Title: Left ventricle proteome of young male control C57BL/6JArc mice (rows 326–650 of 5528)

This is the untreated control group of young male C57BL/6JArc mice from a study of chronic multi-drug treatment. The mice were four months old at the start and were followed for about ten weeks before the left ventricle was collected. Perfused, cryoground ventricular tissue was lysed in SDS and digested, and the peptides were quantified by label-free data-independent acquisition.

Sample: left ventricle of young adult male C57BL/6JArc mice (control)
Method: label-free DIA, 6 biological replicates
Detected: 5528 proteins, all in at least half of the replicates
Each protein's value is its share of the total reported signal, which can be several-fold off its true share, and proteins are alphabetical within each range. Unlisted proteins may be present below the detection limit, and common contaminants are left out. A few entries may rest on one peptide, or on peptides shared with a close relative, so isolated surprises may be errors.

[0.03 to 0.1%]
Isobutyryl-CoA dehydrogenase, mitochondrial (Acad8); Complex I assembly factor ACAD9, mitochondrial (Acad9); Actin, gamma-enteric smooth muscle (Actg2); Adenylosuccinate synthetase isozyme 1 (Adss1); GTP:AMP phosphotransferase AK3, mitochondrial (Ak3); Succinate-semialdehyde dehydrogenase, mitochondrial (Aldh5a1); Sodium/potassium-transporting ATPase subunit alpha-2 (Atp1a2); 2-oxoisovalerate dehydrogenase subunit beta, mitochondrial (Bckdhb); F-actin-capping protein subunit beta (Capzb); Caveolae-associated protein 2 (Cavin2); Caveolae-associated protein 4 (Cavin4); 3-oxoacyl-[acyl-carrier-protein] reductase (Cbr4); Cadherin-13 (Cdh13); Cadherin-2 (Cdh2); Cofilin-1 (Cfl1); Ubiquinone biosynthesis monooxygenase COQ6, mitochondrial (Coq6); Cytochrome c oxidase subunit 7A2, mitochondrial (Cox7a2); Acyl-CoA-binding protein (Dbi); Dynein light chain 2, cytoplasmic (Dynll2); Enoyl-CoA delta isomerase 2 (Eci2); EH domain-containing protein 2 (Ehd2); Eukaryotic initiation factor 4A-I (Eif4a1); Protein FAM162A (Fam162a); Peptidyl-prolyl cis-trans isomerase FKBP3 (Fkbp3); Gap junction alpha-1 protein (Gja1).
Phospholipid hydroperoxide glutathione peroxidase GPX4 (Gpx4); Protein-cysteine N-palmitoyltransferase HHAT-like protein (Hhatl); Hexokinase-1 (Hk1); Hexokinase-2 (Hk2); Hemopexin (Hpx); (3R)-3-hydroxyacyl-CoA dehydrogenase (Hsd17b8); Heat shock protein beta-8 (Hspb8); Basement membrane-specific heparan sulfate proteoglycan core protein (Hspg2); Kynurenine--oxoglutarate transaminase 3 (Kyat3); Laminin subunit alpha-2 (Lama2); Laminin subunit beta-1 (Lamb1); Laminin subunit gamma-1 (Lamc1); Prelamin-A/C (Lmna); NADP-dependent malic enzyme, mitochondrial (Me3); Moesin (Msn); NADH-ubiquinone oxidoreductase chain 5 (Mtnd5); NADH dehydrogenase [ubiquinone] 1 alpha subcomplex subunit 11 (Ndufa11); Nidogen-1 (Nid1); NAD(P)H dehydrogenase [quinone] 1 (Nqo1); [Pyruvate dehydrogenase (acetyl-transferring)] kinase isozyme 2, mitochondrial (Pdk2); Profilin-1 (Pfn1); 6-phosphogluconolactonase (Pgls); Pregnancy zone protein (Pzp); GTP-binding nuclear protein Ran (Ran); Receptor expression-enhancing protein 5 (Reep5).
Large ribosomal subunit protein eL6 (Rpl6); Large ribosomal subunit protein eL8 (Rpl7a); Small ribosomal subunit protein uS11 (Rps14); Small ribosomal subunit protein eS25 (Rps25); Small ribosomal subunit protein uS2 (Rpsa); Ryanodine receptor 2 (Ryr2); Epimerase family protein SDR39U1 (Sdr39u1); Alpha-1-antitrypsin 1-3 (Serpina1c); Monocarboxylate transporter 1 (Slc16a1); Sorbin and SH3 domain-containing protein 2 (Sorbs2); Sepiapterin reductase (Spr); Succinate--CoA ligase [GDP-forming] subunit beta, mitochondrial (Suclg2); Transmembrane protein 14C (Tmem14c); Tripartite motif-containing protein 72 (Trim72); Teashirt homolog 1 (Tshz1); Tubulin alpha-8 chain (Tuba8); Ubiquitin-like modifier-activating enzyme 1 (Uba1); Ubiquitin-conjugating enzyme E2 N (Ube2n); WD repeat-containing protein 1 (Wdr1).

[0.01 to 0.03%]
Mitochondrial potassium channel ATP-binding subunit (Abcb8); sn-1-specific diacylglycerol lipase ABHD11 (Abhd11); Actin-binding LIM protein 1 (Ablim1); Medium-chain acyl-CoA ligase ACSF2, mitochondrial (Acsf2); Beta-actin-like protein 2 (Actbl2); Alpha-centractin (Actr1a); Alcohol dehydrogenase class-3 (Adh5); Hydroxyacid-oxoacid transhydrogenase, mitochondrial (Adhfe1); Adenosine kinase (Adk); ATPase family gene 2 protein homolog A (Afg2a); Mitochondrial inner membrane m-AAA protease component AFG3L2 (Afg3l2); Alpha-2-HS-glycoprotein (Ahsg); Adenylate kinase 2, mitochondrial (Ak2); Adenylate kinase 4, mitochondrial (Ak4); Aldo-keto reductase family 1 member B7 (Akr1b7); Aldose reductase-related protein 2 (Akr1b8); Aflatoxin B1 aldehyde reductase member 2 (Akr7a2); Annexin A2 (Anxa2); C->U-editing enzyme APOBEC-2 (Apobec2); ADP-ribosylation factor 2 (Arf2); Actin-related protein 2/3 complex subunit 4 (Arpc4).
Isoaspartyl peptidase/L-asparaginase (Asrgl1); Outer mitochondrial transmembrane helix translocase (Atad1); ATP synthase peripheral stalk subunit F6, mitochondrial (Atp5pf); Tyrosine-protein kinase receptor UFO (Axl); 2-oxoisovalerate dehydrogenase subunit alpha, mitochondrial (Bckdha); Bcl-2-like protein 13 (Bcl2l13); Serine hydrolase BPHL (Bphl); Complement C3 (C3); Carbonic anhydrase 1 (Ca1); Calmodulin-1 (Calm1/Calm2/Calm3); Calreticulin (Calr); Calcium/calmodulin-dependent protein kinase type II subunit delta (Camk2d); Calnexin (Canx); Catalase (Cat); Carbonyl reductase [NADPH] 1 (Cbr1); T-complex protein 1 subunit theta (Cct8); Centrosomal protein of 290 kDa (Cep290); Coiled-coil-helix-coiled-coil-helix domain-containing protein 2 (Chchd2); Creatine kinase B-type (Ckb); COX assembly mitochondrial protein 2 homolog (Cmc2); CB1 cannabinoid receptor-interacting protein 1 (Cnrip1).
Collagen alpha-1(VI) chain (Col6a1); Ubiquinone biosynthesis O-methyltransferase, mitochondrial (Coq3); NADPH-dependent 3-demethoxyubiquinone 3-hydroxylase, mitochondrial (Coq7); Cytochrome c oxidase copper chaperone (Cox17); Cytochrome c oxidase assembly protein COX20, mitochondrial (Cox20); Cytochrome c oxidase subunit 6A1, mitochondrial (Cox6a1); Cytochrome c oxidase subunit 7C, mitochondrial (Cox7c); Cathepsin B (Ctsb); Cytochrome b5 type B (Cyb5b); Lipoamide acyltransferase component of branched-chain alpha-keto acid dehydrogenase complex, mitochondrial (Dbt); Dynactin subunit 2 (Dctn2); D-glutamate cyclase, mitochondrial (Dglucy); Deoxyguanosine kinase, mitochondrial (Dguok); Dystrophin (Dmd); DnaJ homolog subfamily A member 2 (Dnaja2); DnaJ homolog subfamily A member 3, mitochondrial (Dnaja3); Dynamin-1-like protein (Dnm1l); Desmoplakin (Dsp); Destrin (Dstn); Cytoplasmic dynein 1 heavy chain 1 (Dync1h1); Enoyl-CoA hydratase domain-containing protein 3, mitochondrial (Echdc3).
Elongation factor 1-beta (Eef1b); Elongation factor 1-delta (Eef1d); Elongation factor 1-gamma (Eef1g); EH domain-containing protein 1 (Ehd1); EH domain-containing protein 4 (Ehd4); Eukaryotic translation initiation factor 5A-1 (Eif5a); Elongin-B (Elob); Elongin-C (Eloc); Endonuclease G, mitochondrial (Endog); Epiplakin (Eppk1); S-formylglutathione hydrolase (Esd); Persulfide dioxygenase ETHE1, mitochondrial (Ethe1); Fatty acid-binding protein 5 (Fabp5); Oxaloacetate tautomerase Fahd2a, mitochondrial (Fahd2a); Fibrinogen alpha chain (Fga); Mitochondrial fission 1 protein (Fis1); Ferritin light chain 1 (Ftl1); FUN14 domain-containing protein 2 (Fundc2); Glutaryl-CoA dehydrogenase, mitochondrial (Gcdh); Rab GDP dissociation inhibitor beta (Gdi2); Elongation factor G, mitochondrial (Gfm1).
Growth hormone-inducible transmembrane protein (Ghitm); Glycerol kinase (Gk); Lactoylglutathione lyase (Glo1); Glutamate dehydrogenase 1, mitochondrial (Glud1); Guanine nucleotide-binding protein G(I)/G(S)/G(T) subunit beta-2 (Gnb2); Glycerol-3-phosphate dehydrogenase 1-like protein (Gpd1l); Glutathione peroxidase 1 (Gpx1); Glyoxylate reductase/hydroxypyruvate reductase (Grhpr); GrpE protein homolog 1, mitochondrial (Grpel1); Gelsolin (Gsn); General transcription factor 3C polypeptide 4 (Gtf3c4); Glycogenin-1 (Gyg1); Histone H1.5 (H1-5); Histone H2A type 2-C (H2ac20/Hist2h2aa1); Histone H2A.Z (H2az1/H2az2); Adenosine 5'-monophosphoramidase HINT2 (Hint2); Heterogeneous nuclear ribonucleoprotein K (Hnrnpk); Heterogeneous nuclear ribonucleoprotein U (Hnrnpu); Peroxisomal multifunctional enzyme type 2 (Hsd17b4); Endoplasmin (Hsp90b1); Heat shock protein beta-2 (Hspb2).
Heat shock protein beta-7 (Hspb7); Isoleucine--tRNA ligase, mitochondrial (Iars2); Immunoglobulin heavy constant mu (Ighm); Isochorismatase domain-containing protein 2A (Isoc2a); Junctophilin-2 (Jph2); Junction plakoglobin (Jup); Alpha-ketoglutarate dehydrogenase component 4 (Kgd4); Laminin subunit beta-2 (Lamb2); Mitochondrial proton/calcium exchanger protein (Letm1); Leucine-rich PPR motif-containing protein, mitochondrial (Lrpprc); Lumican (Lum); Acyl-protein thioesterase 1 (Lypla1); Core histone macro-H2A.1 (Macroh2a1); Amine oxidase [flavin-containing] B (Maob); Magnesium-dependent phosphatase 1 (Mdp1); MICOS complex subunit Mic10 (Micos10); Malonyl-CoA decarboxylase, mitochondrial (Mlycd); Methylmalonyl-CoA mutase, mitochondrial (Mmut); Mannose-6-phosphate isomerase (Mpi); Large ribosomal subunit protein bL12m (Mrpl12); Mitochondrial peptide methionine sulfoxide reductase (Msra).
Methionine-R-sulfoxide reductase B2, mitochondrial (Msrb2); Cytochrome c oxidase subunit 3 (mt-Co3); Cytochrome b (Mt-Cyb); NADH-ubiquinone oxidoreductase chain 2 (mt-Nd2); Metaxin-2 (Mtx2); Murinoglobulin-1 (Mug1); Myosin-7 (Myh7); Myosin-8 (Myh8); Myosin-9 (Myh9); Myosin regulatory light polypeptide 9 (Myl9); Myotilin (Myot); Nascent polypeptide-associated complex subunit alpha, muscle-specific form (Naca); Neutral cholesterol ester hydrolase 1 (Nceh1); NADH dehydrogenase [ubiquinone] 1 alpha subcomplex subunit 1 (Ndufa1); Acyl carrier protein, mitochondrial (Ndufab1); NFU1 iron-sulfur cluster scaffold homolog, mitochondrial (Nfu1); Omega-amidase NIT2 (Nit2); Cytosolic 5'-nucleotidase 3A (Nt5c3a); Nuclear transport factor 2 (Nutf2); OCIA domain-containing protein 1 (Ociad1); Dynamin-like GTPase OPA1, mitochondrial (Opa1).
Optic atrophy 3 protein homolog (Opa3); Oxidoreductase NAD-binding domain-containing protein 1 (Oxnad1); Ig gamma-2A chain C region secreted form (P01864); Poly(rC)-binding protein 1 (Pcbp1); Protein-L-isoaspartate(D-aspartate) O-methyltransferase (Pcmt1); Protein disulfide-isomerase A3 (Pdia3); PDZ and LIM domain protein 1 (Pdlim1); Phosphoglycerate mutase 1 (Pgam1); Glycerol-3-phosphate phosphatase (Pgp); 14 kDa phosphohistidine phosphatase (Phpt1); Plakophilin-2 (Pkp2); Plectin (Plec); Perilipin-3 (Plin3); Perilipin-4 (Plin4); Pyridoxal phosphate homeostasis protein (Plpbp); Inorganic pyrophosphatase 2, mitochondrial (Ppa2); Serine/threonine-protein phosphatase PP1-beta catalytic subunit (Ppp1cb); Serine/threonine-protein phosphatase 2A 65 kDa regulatory subunit A alpha isoform (Ppp2r1a); Prostamide/prostaglandin F synthase (Prxl2b); Proteasome subunit alpha type-1 (Psma1); Proteasome activator complex subunit 1 (Psme1).
Prostaglandin reductase 2 (Ptgr2); Prostaglandin reductase-3 (Ptgr3); UPF0598 protein C8orf82 homolog (Q8VE95); Bombesin receptor-activated protein C6orf89 homolog (Q99KU6); Dihydropteridine reductase (Qdpr); Ras-related protein Rab-11B (Rab11b); Ras-related C3 botulinum toxin substrate 1 (Rac1); Small ribosomal subunit protein RACK1 (Rack1); Ras-related protein Rap-1A (Rap1a); Transforming protein RhoA (Rhoa); Ribonuclease H2 subunit A (Rnaseh2a); Large ribosomal subunit protein uL16 (Rpl10); Large ribosomal subunit protein uL1 (Rpl10a); Large ribosomal subunit protein uL5 (Rpl11); Large ribosomal subunit protein uL11 (Rpl12); Large ribosomal subunit protein eL13 (Rpl13); Large ribosomal subunit protein eL14 (Rpl14); Large ribosomal subunit protein eL18 (Rpl18); Large ribosomal subunit protein eL19 (Rpl19); Large ribosomal subunit protein eL22 (Rpl22); Large ribosomal subunit protein uL14 (Rpl23).
Large ribosomal subunit protein uL23 (Rpl23a); Large ribosomal subunit protein uL24 (Rpl26); Large ribosomal subunit protein eL27 (Rpl27); Large ribosomal subunit protein uL15 (Rpl27a); Large ribosomal subunit protein eL30 (Rpl30); Large ribosomal subunit protein uL30 (Rpl7); Large ribosomal subunit protein uL2 (Rpl8); Small ribosomal subunit protein uS15 (Rps13); Small ribosomal subunit protein uS8 (Rps15a); Small ribosomal subunit protein eS17 (Rps17); Small ribosomal subunit protein uS13 (Rps18); Small ribosomal subunit protein eS19 (Rps19); Small ribosomal subunit protein uS5 (Rps2); Small ribosomal subunit protein uS10 (Rps20); Small ribosomal subunit protein eS21 (Rps21); Small ribosomal subunit protein eS26 (Rps26); Small ribosomal subunit protein uS3 (Rps3); Small ribosomal subunit protein eS1 (Rps3a); Small ribosomal subunit protein eS4 (Rps4x); Small ribosomal subunit protein uS7 (Rps5); Small ribosomal subunit protein eS6 (Rps6).
Small ribosomal subunit protein eS8 (Rps8); Small ribosomal subunit protein uS4 (Rps9); Reticulon-2 (Rtn2); Protein S100-A1 (S100a1); Saccharopine dehydrogenase-like oxidoreductase (Sccpdh); Sterol carrier protein 2 (Scp2); Succinate dehydrogenase [ubiquinone] cytochrome b small subunit, mitochondrial (Sdhd); Alpha-1-antitrypsin 1-2 (Serpina1b); Serpin B6 (Serpinb6); Antithrombin-III (Serpinc1); Serpin H1 (Serpinh1); Alpha-sarcoglycan (Sgca); Beta-sarcoglycan (Sgcb); NAD-dependent protein deacylase sirtuin-5, mitochondrial (Sirt5); Mitochondrial coenzyme A transporter SLC25A42 (Slc25a42); Solute carrier family 2, facilitated glucose transporter member 4 (Slc2a4); Vacuolar-sorting protein SNF8 (Snf8); Sorbin and SH3 domain-containing protein 1 (Sorbs1); Spectrin alpha chain, non-erythrocytic 1 (Sptan1); Spectrin beta chain, non-erythrocytic 1 (Sptbn1); Sulfide:quinone oxidoreductase, mitochondrial (Sqor).
Signal recognition particle receptor subunit beta (Srprb); Sarcospan (Sspn); StAR-related lipid transfer protein 8 (Stard8); Stress-induced-phosphoprotein 1 (Stip1); Sulfite oxidase, mitochondrial (Suox); Nesprin-1 (Syne1); Transgelin-2 (Tagln2); Mitochondrial import inner membrane translocase subunit Tim13 (Timm13); Mitochondrial import inner membrane translocase subunit TIM44 (Timm44); Transmembrane protein 65 (Tmem65); Tropomodulin-1 (Tmod1); Mitochondrial import receptor subunit TOM20 homolog (Tomm20); Mitochondrial import receptor subunit TOM40 homolog (Tomm40); DNA topoisomerase 2-binding protein 1 (Topbp1); Tropomyosin beta chain (Tpm2); Tropomyosin alpha-3 chain (Tpm3); Translationally-controlled tumor protein (Tpt1); Elongation factor Ts, mitochondrial (Tsfm); Tubulin alpha-1C chain (Tuba1c); Tubulin beta-5 chain (Tubb5); Twinkle mtDNA helicase (Twnk).
Thioredoxin-like protein 1 (Txnl1); Ubiquitin-conjugating enzyme E2 variant 1 (Ube2v1); Vesicle-associated membrane protein-associated protein B (Vapb); Vacuolar protein sorting-associated protein 26A (Vps26a).